HEBP2 Uncharacterized protein in Bos taurus

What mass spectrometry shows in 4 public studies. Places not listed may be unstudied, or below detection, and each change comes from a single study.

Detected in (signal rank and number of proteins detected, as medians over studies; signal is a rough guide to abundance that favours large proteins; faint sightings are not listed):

• submandibular gland | no. 1200 of 3100 (1 study)
• testis | no. 1500 of 4400 (1 study)
• anterior pituitary | no. 1700 of 3800 (1 study)
• kidney | no. 2900 of 5200 (1 study)